Schizosaccharomyces pombe osm1 (Fumarate reductase) [O13755]

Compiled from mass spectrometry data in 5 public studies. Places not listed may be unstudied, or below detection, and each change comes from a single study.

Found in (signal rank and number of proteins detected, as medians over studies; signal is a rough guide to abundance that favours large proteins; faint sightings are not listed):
- cultured cells	#820 of 2400 (3 studies, 580 to 980)

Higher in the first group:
- Schizosaccharomyces pombe whole-cell lysates; phosphate-free medium for 4 h vs before starvation: 1.9-fold
- Schizosaccharomyces pombe whole-cell lysates; phosphate-free medium for 8 h vs before starvation: 3.1-fold
- Schizosaccharomyces pombe whole-cell lysates; phosphate-free medium for 12 h vs before starvation: 3.6-fold
- Schizosaccharomyces pombe whole-cell lysates; phosphate-free medium for 24 h vs before starvation: 4-fold
- culture medium of Schizosaccharomyces pombe cells grown in defined synthetic medium for 12 h; phosphate starvation for 12 h vs phosphate-replete medium: 3-fold (n=3)

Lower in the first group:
- fission yeast p41-nmt1:slp1 cells grown in EMM; thiamine (5 h, slp1 repression) vs 0 h: 1.7-fold (n=4)
- fission yeast p41-nmt1:slp1 cells grown in EMM; thiamine (6 h, slp1 repression) vs 0 h: 1.6-fold (n=4)